Gallus gallus ATPAF2, Uncharacterized protein

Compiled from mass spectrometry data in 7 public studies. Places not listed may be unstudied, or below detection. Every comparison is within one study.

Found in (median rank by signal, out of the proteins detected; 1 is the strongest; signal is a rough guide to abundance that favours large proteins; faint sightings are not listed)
liver  rank 2200 of 5300 (1 study)
DT40 cells  rank 2300 of 5100 (2 studies, 1900 to 2800)
midbrain  rank 2700 of 5800 (1 study)
brain  rank 3900 of 6300 (1 study)

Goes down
chondrogenic micromass cultures from chicken embryonic limb bud chondroprogenitor cells; day 6 vs day 1 of chondrogenic culture: 1.6x (n=3)

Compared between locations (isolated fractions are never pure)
Gallus gallus embryo cells; migrasomes (trypsin) vs cell body: 1.8x higher (n=2)